# bdbA, SPbeta prophage-derived disulfide bond formation protein A in Bacillus subtilis

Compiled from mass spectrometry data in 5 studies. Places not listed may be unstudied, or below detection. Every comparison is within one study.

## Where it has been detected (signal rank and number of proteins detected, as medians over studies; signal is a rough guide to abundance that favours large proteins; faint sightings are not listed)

cultured cells: rank 860 of 1600 (5 studies, 330 to 1200)

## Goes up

transition phase vs late exponential phase, wild type, in Bacillus subtilis 168 cells grown in LB: 2.3x (n=4)

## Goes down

75 g/L surfactin (10 min) vs untreated, in Bacillus subtilis strain 168 (KM0) cells grown in mineral salt medium: 2.2x (n=3)
ymcA deletion vs wild type, late exponential phase, in Bacillus subtilis 168 cells grown in LB: quantified only in WT late exp. (n=4)